# PAT2, AP-3 complex subunit beta in Arabidopsis thaliana

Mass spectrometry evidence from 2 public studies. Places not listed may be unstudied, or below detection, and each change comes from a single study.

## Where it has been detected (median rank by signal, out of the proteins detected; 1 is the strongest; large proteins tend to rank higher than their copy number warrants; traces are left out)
- seed; rank 4800 of 7800 (1 study)

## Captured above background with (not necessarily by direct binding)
- anti-GFP pull-downs from leaves of adult Arabidopsis thaliana plants inoculated with Pseudomonas syringae pv. tomato DC3000 hrcC-; YFP-RH3 pull-down vs untransformed control, Pst DC3000 hrcC- inoculated: quantified only in RH3 hrcC- (n=3)
- anti-GFP pull-downs from leaves of adult Arabidopsis thaliana plants inoculated with Pseudomonas syringae pv. tomato DC3000 (HopZ1a); YFP-RH3 pull-down vs untransformed control, Pst DC3000 (HopZ1a) inoculated: quantified only in RH3 HopZ1a (n=3)